# Forkhead box protein M1 (Foxm1) in Mus musculus

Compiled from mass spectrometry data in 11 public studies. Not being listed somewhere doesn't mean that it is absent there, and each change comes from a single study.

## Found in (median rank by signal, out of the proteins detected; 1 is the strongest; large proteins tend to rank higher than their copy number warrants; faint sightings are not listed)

bone marrow inflammatory monocytes — rank 4600 of 6700 (1 study)

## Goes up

Acly shRNA knockdown vs control, in mouse C3H10T1/2 cells: 2.8x (n=3)
CD3/CD28 stimulation for 48 h vs not stimulated, Foxk1 knockout, in CD8+ T cells from wild-type mice: quantified only in KO 48 h (n=4)

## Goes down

TLR9 ligand added vs none, in wild-type B cells stimulated with anti-IgM and anti-CD40, in splenic CD23+ B cells from mice, purified and stimulated in vitro: 3x (n=4)
TLR9 ligand added vs none, in Rock1 knockout B cells stimulated with anti-IgM and anti-CD40, in splenic CD23+ B cells from mice, purified and stimulated in vitro: 3.3x (n=4)
midostaurin (100 nM, 24 h) vs untreated, in subcellular fractions of mouse Ba/F3 cells expressing FLT3-ITD in the juxtamembrane domain: 2.6x (n=3)
200 nM halofuginone (5 h) vs untreated, in eIF2α S/S cells, in mouse embryonic fibroblasts with wild-type eIF2α (S/S): 1.3x (n=2)
48 h of epiblast-like cell induction vs untreated, in mouse embryonic stem cells (E14TG2a) differentiated towards epiblast-like cells: 2.2x (n=4)
round spermatids vs late diplotene spermatocytes, in sorted male germ cells from mouse testis: 2.1x (n=3)
zygotene vs leptotene spermatocytes, in sorted male germ cells from mouse testis: 2.3x (n=3)

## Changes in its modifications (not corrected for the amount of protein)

S521 phosphorylation (O08696): Fgfr2 lacking exon 18 overexpression vs GFP, in mouse NMuMG mammary epithelial cells stably expressing the indicated construct: 2.2x lower (n=4)
S635 phosphorylation (O08696): day 3 vs day 1 after plating, wild-type Erk1, in mouse NIH3T3 cell clones stably expressing human Erk1: 3.3x lower (n=3)
S635 phosphorylation (O08696): day 3 vs day 1 after plating, Erk1 R84H, in mouse NIH3T3 cell clones stably expressing human Erk1: 6x lower (n=3)
S635 phosphorylation (O08696): day 3 vs day 1 after plating, Erk1 R84S, in mouse NIH3T3 cell clones stably expressing human Erk1: 2.7x lower (n=3)
S635 phosphorylation (O08696): BVD-523 vs no inhibitor, Erk1 R84S, day 3, in mouse NIH3T3 cell clones stably expressing human Erk1: 2.3x lower (n=3)
S669 phosphorylation (O08696): day 3 vs day 1 after plating, wild-type Erk1, in mouse NIH3T3 cell clones stably expressing human Erk1: 5.9x lower (n=3)
S669 phosphorylation (O08696): day 3 vs day 1 after plating, Erk1 R84S, in mouse NIH3T3 cell clones stably expressing human Erk1: 3.6x lower (n=3)
S714 phosphorylation (O08696): Ybx1 shRNA knockdown vs non-targeting shRNA, in mouse Ba/F3 pro-B cells expressing JAK2 V617F: 1.6x higher (n=4)
S727 phosphorylation (O08696): Ybx1 shRNA knockdown vs non-targeting shRNA, in mouse Ba/F3 pro-B cells expressing JAK2 V617F: 1.6x higher (n=4)